SMI1 (Cell wall assembly regulator SMI1) in Saccharomyces cerevisiae

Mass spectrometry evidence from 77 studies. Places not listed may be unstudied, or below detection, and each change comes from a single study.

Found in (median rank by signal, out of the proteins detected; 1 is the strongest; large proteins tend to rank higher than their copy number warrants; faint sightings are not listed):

  colonies [no. 920 of 2500 (1 study)]
  cultured cells [no. 1100 of 3300 (70 studies, middle half 870 to 1400)]

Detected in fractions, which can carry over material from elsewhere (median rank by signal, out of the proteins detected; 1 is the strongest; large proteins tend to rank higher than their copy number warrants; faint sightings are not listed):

  cultured cells, 24,000 g pellet [no. 260 of 3400 (1 study)]
  cultured cells, 12,000 g pellet [no. 320 of 3600 (1 study)]
  cultured cells, crude membranes [no. 440 of 3500 (1 study)]
  cultured cells, 78,000 g pellet [no. 470 of 2800 (1 study)]
  cultured cells, 6,000 g pellet [no. 880 of 4000 (1 study)]
  cultured cells, nucleus [no. 880 of 3400 (2 studies, 860 to 890)]

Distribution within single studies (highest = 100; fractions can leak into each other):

  fractions of cultured cells: crude membranes 100, whole 82, carbonate-washed membranes 29, ER membranes, Rtn1 immunoisolation 13
  fractions of cultured cells: 50 kDa filter retentate 100, 100 kDa filter retentate 99, 30 kDa filter retentate 27
  fractions of cultured cells: 24,000 g pellet 100, 12,000 g pellet 82, 78,000 g pellet 36, 6,000 g pellet 32, down to cytosol 13

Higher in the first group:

  Saccharomyces cerevisiae chemostat cultures at dilution rate 0.2 per hour; nitrogen limitation (C/N 30) vs carbon limitation: 1.8x (n=2)
  Saccharomyces cerevisiae chemostat cultures at dilution rate 0.2 per hour; nitrogen limitation (C/N 50) vs carbon limitation: 2.8x (n=2)
  Saccharomyces cerevisiae chemostat cultures at dilution rate 0.2 per hour; nitrogen limitation (C/N 115) vs carbon limitation: 2.7x (n=2)

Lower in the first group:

  diploid SK1 budding yeast cells; ndt80 deletion vs wild type, both at 10 h in sporulation medium: 1.5x (n=3)
  Saccharomyces cerevisiae cells; PAN3 deletion vs wild type: 1.7x (n=4)

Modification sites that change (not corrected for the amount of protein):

  S188 phosphorylation (P32566): Saccharomyces cerevisiae cells grown in SD medium; heat shock vs exponential growth, both untreated: 2.6x lower (n=3)
  S188 phosphorylation (P32566): Saccharomyces cerevisiae wild-type cells grown in synthetic dextrose complete medium; nitrogen starvation vs exponential growth, wild type: 2.3x lower (n=6)
  S197 phosphorylation (P32566): Saccharomyces cerevisiae wild-type cells grown in synthetic dextrose complete medium; nitrogen starvation vs exponential growth, wild type: 3.9x higher (n=6)
  S200 phosphorylation (P32566): Saccharomyces cerevisiae cells grown in SD medium; 8 days of starvation vs exponential growth, both untreated: 3x lower (n=3)
  S200 phosphorylation (P32566): Saccharomyces cerevisiae wild-type cells grown in synthetic dextrose complete medium; nitrogen starvation vs exponential growth, wild type: 1.6x higher (n=6)
  S203 phosphorylation (P32566): Saccharomyces cerevisiae cells grown in SD medium; 8 days of starvation vs exponential growth, both untreated: 3.7x lower (n=3)
  S350 phosphorylation (P32566): Saccharomyces cerevisiae wild-type cells grown in synthetic dextrose complete medium; nitrogen starvation vs exponential growth, wild type: 2.8x lower (n=6)
  S365 phosphorylation (P32566): Saccharomyces cerevisiae cells grown in synthetic dextrose complete medium; rapamycin for 1 h vs untreated, in npr1 deletion cells: 7.3x lower (n=3)
  S365 phosphorylation (P32566): Saccharomyces cerevisiae wild-type cells grown in synthetic dextrose complete medium; nitrogen starvation vs exponential growth, wild type: 5.5x lower (n=6)
  S381 phosphorylation (P32566): Saccharomyces cerevisiae BY4741 cells; starvation vs exponential growth: 4.5x lower (n=2)
  S389 phosphorylation (P32566): Saccharomyces cerevisiae wild-type cells grown in synthetic dextrose complete medium; nitrogen starvation vs exponential growth, wild type: 2x higher (n=6)
  S394 phosphorylation (P32566): Saccharomyces cerevisiae cells grown in SD medium; 8 days of starvation vs exponential growth, both untreated: 8x lower (n=3)
  S394 phosphorylation (P32566): Saccharomyces cerevisiae BY4741 cells; starvation vs exponential growth: 5.1x lower (n=2)
  S400 phosphorylation (P32566): Saccharomyces cerevisiae BY4741 cells; starvation vs exponential growth: 7.9x lower (n=2)
  T406 phosphorylation (P32566): Saccharomyces cerevisiae wild-type cells grown in synthetic dextrose complete medium; nitrogen starvation vs exponential growth, wild type: 1.9x higher (n=6)